## ATP synthase subunit gamma, mitochondrial (atp3), Schizosaccharomyces pombe [O74754]

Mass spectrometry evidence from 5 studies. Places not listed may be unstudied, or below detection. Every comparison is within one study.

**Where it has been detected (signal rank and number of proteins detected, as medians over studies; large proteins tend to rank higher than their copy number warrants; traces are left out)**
- cultured cells  #790 of 1800 (4 studies, 590 to 1100)

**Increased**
- phosphate-free medium for 4 h vs before starvation [Schizosaccharomyces pombe whole-cell lysates]: 1.4x
- phosphate-free medium for 8 h vs before starvation [Schizosaccharomyces pombe whole-cell lysates]: 1.9x
- phosphate-free medium for 12 h vs before starvation [Schizosaccharomyces pombe whole-cell lysates]: 2.2x
- phosphate-free medium for 24 h vs before starvation [Schizosaccharomyces pombe whole-cell lysates]: 2.8x